== Protein content of mitochondria-enriched fractions from human T47D breast cancer cells [1-207 of 2071] ==

T47D is a luminal, estrogen- and progesterone-receptor-positive human breast ductal carcinoma cell line. Mitochondria were enriched from cultured cells by fractionation and their proteins measured by label-free data-independent mass spectrometry. The enrichment is crude, so nuclear, ER and cytoskeletal proteins co-purify with mitochondrial ones.

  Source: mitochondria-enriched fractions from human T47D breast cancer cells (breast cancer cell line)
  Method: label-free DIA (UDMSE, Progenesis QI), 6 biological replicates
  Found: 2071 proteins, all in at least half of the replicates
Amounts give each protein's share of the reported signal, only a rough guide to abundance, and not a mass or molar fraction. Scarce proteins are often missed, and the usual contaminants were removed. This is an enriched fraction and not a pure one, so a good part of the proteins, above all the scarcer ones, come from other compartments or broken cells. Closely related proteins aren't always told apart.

  H4C1 [4.3%, known location: nucleus and chromosome]
  MDH2 [3.6%, known location: mitochondrion]
  ATP5F1A [2.4%, known location: mitochondrion and cell membrane]
  ATP5PD [2%, known location: mitochondrion]
  KRT19 [1.9%]
  H2AC20/H2AC18/H2AC11/… [1.8%, known location: nucleus and chromosome]
  ATP5PB [1.7%, known location: mitochondrion]
  KRT18/OTOA [1.6%, known location: nucleus and cytoplasm]
  HSPB1 [1.5%, known location: cytoplasm and nucleus]
  KRT8 [1.5%, known location: cytoplasm and nucleus]
  HSPA5 [1.2%, known location: endoplasmic reticulum and melanosome]
  HSPA9 [1.2%, known location: mitochondrion and nucleus]
  HSPD1 [0.94%, known location: mitochondrion]
  EEF1A1/EEF1A1P5 [0.9%, known location: cytoplasm and nucleus]
  KRT7 [0.9%, known location: cytoplasm]
  SLC25A6 [0.82%, known location: mitochondrion and membrane]
  ATP5F1B [0.77%, known location: mitochondrion]
  UQCRC2 [0.72%, known location: mitochondrion]
  HSD17B10 [0.69%, known location: mitochondrion]
  AGR2 [0.64%, known location: secreted and endoplasmic reticulum]
  CANX [0.63%, known location: endoplasmic reticulum and mitochondrion]
  VDAC2 [0.62%, known location: mitochondrion and membrane]
  CS [0.62%, known location: mitochondrion]
  H2BC18/H2BC5/H2BC9/… [0.6%, known location: nucleus and chromosome]
  UQCRC1 [0.59%, known location: mitochondrion]
  STOML2 [0.59%, known location: cell membrane and mitochondrion]
  HSPA8 [0.54%, known location: cytoplasm and melanosome]
  GLUD1 [0.54%, known location: mitochondrion and endoplasmic reticulum]
  HSPE1 [0.54%, known location: mitochondrion]
  H2BC3/H2BC17 [0.54%, known location: nucleus and chromosome]
  H2AZ1/H2AZ2 [0.51%, known location: nucleus and chromosome]
  HADHB [0.5%, known location: mitochondrion and endoplasmic reticulum]
  HMGB1/HMGB1P1 [0.5%, known location: nucleus and chromosome]
  TUFM [0.49%, known location: mitochondrion]
  VDAC1 [0.49%, known location: mitochondrion and cell membrane]
  ECHS1 [0.48%, known location: mitochondrion]
  CTNNA1 [0.47%, known location: cytoplasm and cytoskeleton]
  FASN [0.47%, known location: cytoplasm and melanosome]
  C1QBP [0.46%, known location: mitochondrion and nucleus]
  SHMT2 [0.46%, known location: mitochondrion and cytoplasm]
  HADHA [0.46%, known location: mitochondrion]
  HMGB3 [0.43%, known location: nucleus and chromosome]
  ANXA2/ANXA2P2 [0.43%, known location: secreted and extracellular space]
  HSP90B1 [0.42%, known location: endoplasmic reticulum and sarcoplasmic reticulum lumen]
  CALR [0.41%, known location: endoplasmic reticulum and cytoplasm]
  MYH9/CARNS1 [0.39%, known location: cytoplasm and cytoskeleton]
  CSE1L [0.38%, known location: cytoplasm and nucleus]
  ETFA [0.37%, known location: mitochondrion]
  LRPPRC [0.37%, known location: mitochondrion and nucleus]
  RPL23 [0.37%, known location: cytoplasm]
  PDHB [0.37%, known location: mitochondrion]
  H1-2/H1-3/H1-1/… [0.34%, known location: nucleus and chromosome]
  H3-5 [0.34%, known location: nucleus and chromosome]
  PRDX3 [0.33%, known location: mitochondrion and cytoplasm]
  TUBA1A [0.33%, known location: cytoplasm and cytoskeleton]
  AGR3 [0.33%, known location: endoplasmic reticulum]
  NTAN1 [0.31%, known location: cytoplasm]
  EEF2 [0.31%, known location: cytoplasm and nucleus]
  H1-5 [0.31%, known location: nucleus and chromosome]
  H1-4 [0.3%, known location: nucleus and chromosome]
  TUBA3E [0.29%, known location: cytoplasm and cytoskeleton]
  CFL1 [0.29%, known location: nucleus and cytoplasm]
  SYDE2 [0.29%]
  PHB2 [0.28%, known location: mitochondrion and cytoplasm]
  HSP90AB1 [0.28%, known location: cytoplasm and melanosome]
  MRPL38 [0.28%, known location: mitochondrion]
  NNT [0.28%, known location: mitochondrion]
  P4HB [0.27%, known location: endoplasmic reticulum and melanosome]
  LMNB2 [0.27%, known location: nucleus]
  DNAH2 [0.27%, known location: cytoplasm and cytoskeleton]
  RAB8B [0.27%, known location: cell membrane and cytoplasmic vesicle]
  CTSD [0.27%, known location: lysosome and melanosome]
  ACO2 [0.26%, known location: mitochondrion]
  ACAT1 [0.26%, known location: mitochondrion]
  SDHA [0.26%, known location: mitochondrion]
  L1TD1 [0.26%]
  HMGN2 [0.25%, known location: nucleus and cytoplasm]
  FSIP1 [0.25%]
  RPN1 [0.25%, known location: endoplasmic reticulum and melanosome]
  MACROH2A1 [0.24%, known location: nucleus and chromosome]
  PPIB [0.24%, known location: virion and endoplasmic reticulum]
  SLC25A3 [0.24%, known location: mitochondrion]
  SERBP1 [0.24%, known location: cytoplasm and nucleus]
  PTGES [0.24%, known location: membrane and cytoplasm]
  GAPDH [0.24%, known location: cytoplasm and cytosol]
  FAM162A [0.23%, known location: mitochondrion]
  H2BK1 [0.22%, known location: chromosome and nucleus]
  TPM4 [0.22%, known location: cytoplasm and cytoskeleton]
  ECH1 [0.22%, known location: mitochondrion and peroxisome]
  LMNB1 [0.22%, known location: nucleus]
  TEKT5 [0.21%, known location: cytoplasm and cytoskeleton]
  MT-CO2 [0.21%, known location: mitochondrion]
  ESYT1 [0.21%, known location: endoplasmic reticulum and cell membrane]
  COBLL1 [0.21%]
  HMGB2 [0.21%, known location: nucleus and chromosome]
  APEX1 [0.21%, known location: nucleus and nucleolus]
  ALDH6A1 [0.21%, known location: mitochondrion]
  DLST [0.21%, known location: mitochondrion and nucleus]
  RPN2 [0.21%, known location: endoplasmic reticulum]
  BANF1/TEX30 [0.2%, known location: nucleus and chromosome]
  SF3A3 [0.2%, known location: nucleus]
  SEPTIN9 [0.2%, known location: cytoplasm and cytoskeleton]
  ABAT [0.2%, known location: mitochondrion]
  NAV1 [0.2%, known location: cytoplasm and cytoskeleton]
  EEF1G [0.2%]
  PKM [0.19%, known location: cytoplasm and nucleus]
  RPL7 [0.19%, known location: cytoplasm]
  DST [0.19%, known location: cytoplasm and cytoskeleton]
  MYH16 [0.19%]
  DYNC1H1 [0.19%, known location: cytoplasm and cytoskeleton]
  CKMT1A [0.19%, known location: mitochondrion]
  TOMM70 [0.19%, known location: mitochondrion]
  TOMM22 [0.19%, known location: mitochondrion]
  ACTC1/ACTA2/ACTG2/… [0.18%, known location: cytoplasm and cytoskeleton]
  SEPTIN2 [0.18%, known location: cytoplasm and cytoskeleton]
  COX4I1 [0.18%, known location: mitochondrion]
  SFXN1 [0.17%, known location: mitochondrion]
  SLC25A13 [0.17%, known location: mitochondrion]
  TNNI3K [0.17%, known location: nucleus and cytoplasm]
  H1-0 [0.17%, known location: nucleus and chromosome]
  PRKDC [0.17%, known location: nucleus and nucleolus]
  PDIA3 [0.17%, known location: endoplasmic reticulum and melanosome]
  CYCS [0.17%, known location: mitochondrion]
  HK1 [0.16%, known location: mitochondrion and cytoplasm]
  BLTP3A [0.16%, known location: late endosome]
  RAB7A [0.16%, known location: cytoplasmic vesicle and phagosome membrane]
  KTN1 [0.16%, known location: endoplasmic reticulum]
  HADH [0.16%, known location: mitochondrion]
  RPS27 [0.16%, known location: cytoplasm and nucleus]
  SON [0.16%, known location: nucleus]
  ALDOA [0.15%, known location: cytoplasm and myofibril]
  XRCC6 [0.15%, known location: nucleus and chromosome]
  TMED3 [0.15%, known location: endoplasmic reticulum and Golgi]
  PLEC [0.15%, known location: cytoplasm and cytoskeleton]
  SPTAN1 [0.15%, known location: cytoplasm and cytoskeleton]
  MVP [0.15%, known location: cytoplasm and nucleus]
  RPL12 [0.15%, known location: cytoplasm]
  MYH10 [0.15%, known location: cell projection and lamellipodium]
  VAPB [0.15%, known location: endoplasmic reticulum]
  RPL6 [0.15%, known location: cytoplasm and cytosol]
  DNAH10 [0.14%, known location: cytoplasm and cytoskeleton]
  RPL36AL [0.14%, known location: cytoplasm]
  KPNB1 [0.14%, known location: cytoplasm and nucleus]
  ALMS1 [0.14%, known location: cytoplasm and cytoskeleton]
  S100A10 [0.14%]
  LMNA [0.14%, known location: nucleus and nucleoplasm]
  CKAP4 [0.14%, known location: endoplasmic reticulum and cell membrane]
  IDH2 [0.14%, known location: mitochondrion]
  NDUFS1 [0.14%, known location: mitochondrion]
  SEPTIN7 [0.14%, known location: cytoplasm and chromosome]
  SPTBN1/SCPEP1 [0.14%, known location: cytoplasm and cytoskeleton]
  CCT7 [0.13%, known location: cytoplasm]
  TUBA3D/TUBA3C [0.13%, known location: cytoplasm and cytoskeleton]
  SSBP1 [0.13%, known location: mitochondrion]
  UQCRQ [0.13%, known location: mitochondrion]
  SRP72 [0.13%, known location: cytoplasm and endoplasmic reticulum]
  DMD [0.13%, known location: cell membrane and sarcolemma]
  TTLL4 [0.13%, known location: cytoplasm and cell projection]
  MEFV [0.12%, known location: cytoplasm and cytoskeleton]
  SUPT6H [0.12%, known location: nucleus]
  HNRNPU [0.12%, known location: nucleus and chromosome]
  DHX9 [0.12%, known location: nucleus and nucleoplasm]
  ALDH9A1 [0.12%, known location: cytoplasm and cytosol]
  TUBB/TUBB1 [0.12%, known location: cytoplasm and cytoskeleton]
  HMCN2 [0.12%, known location: secreted and extracellular space]
  POTEJ/POTEI/POTEB3 [0.12%]
  THSD7A [0.12%, known location: cell membrane and cell projection]
  FAM186B [0.12%]
  LRRC59 [0.12%, known location: microsome membrane and endoplasmic reticulum]
  METTL14 [0.12%, known location: nucleus]
  IQCH [0.12%]
  RANBP2 [0.12%, known location: nucleus and nuclear pore complex]
  SLC3A2 [0.12%, known location: apical cell membrane and cell membrane]
  CEMIP2 [0.12%, known location: cell membrane]
  TMOD3 [0.12%, known location: cytoplasm and cytoskeleton]
  LMAN2 [0.12%, known location: endoplasmic reticulum and Golgi]
  VAPA [0.12%, known location: endoplasmic reticulum and cell membrane]
  SDK2 [0.11%, known location: cell membrane and synapse]
  PHB1 [0.11%, known location: mitochondrion and nucleus]
  LARP1B [0.11%]
  ATL3 [0.11%, known location: endoplasmic reticulum]
  MCF2L2 [0.11%]
  SERPINH1 [0.11%, known location: endoplasmic reticulum]
  YLPM1 [0.11%, known location: nucleus]
  PARP1 [0.11%, known location: chromosome and nucleus]
  PHGDH [0.11%]
  MTCH2 [0.11%, known location: mitochondrion]
  ATRNL1 [0.11%, known location: membrane]
  TG [0.11%, known location: secreted]
  RPS20 [0.11%, known location: cytoplasm]
  SMC4 [0.11%, known location: nucleus and cytoplasm]
  BRWD1 [0.11%, known location: cytoplasm and nucleus]
  UQCRB [0.11%, known location: mitochondrion]
  UIMC1 [0.11%, known location: nucleus]
  DLAT [0.11%, known location: mitochondrion]
  TOP1 [0.1%, known location: nucleus and nucleolus]
  HSPA1A/HSPA1B [0.1%, known location: cytoplasm and nucleus]
  ATP5PO [0.1%, known location: mitochondrion]
  WIPI2 [0.1%, known location: preautophagosomal structure membrane]
  NCL [0.1%, known location: nucleus and nucleolus]
  RPS11 [0.1%, known location: cytoplasm and nucleus]
  MIA3 [0.099%, known location: endoplasmic reticulum]
  PPP1CC/PPP1CA/PPP1CB [0.099%, known location: cytoplasm and nucleus]
  MYOF [0.098%, known location: cell membrane and nucleus]
  COX5B [0.098%, known location: mitochondrion]
  TFRC/TFR2 [0.097%, known location: cell membrane and melanosome]
  WWC2 [0.097%, known location: cytoplasm and cytosol]

Luminal epithelial markers fit the line: keratins 8, 18 and 19 and the secretory-pathway protein AGR2 are abundant. Core histones (H4, H2A, H2B) sit among the very top, pointing to substantial nuclear carryover. Mitochondrial proteins such as MDH2, ATP synthase subunits, citrate synthase and HSPA9 are prominent.